**PP_1878 (Uncharacterized protein) in Pseudomonas putida**

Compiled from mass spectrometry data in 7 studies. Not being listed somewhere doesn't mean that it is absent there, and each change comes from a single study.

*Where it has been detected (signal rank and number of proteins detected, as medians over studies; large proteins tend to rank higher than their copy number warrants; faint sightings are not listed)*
• cultured cells — no. 1100 of 2400 (6 studies, 900 to 1800)

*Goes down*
• 24 h vs 8 h in deepwell plates — Pseudomonas putida KT2440 engineered strain 2595 — 3.8× (n=3)
• 48 h vs 8 h in deepwell plates — Pseudomonas putida KT2440 engineered strain 2595 — 6× (n=3)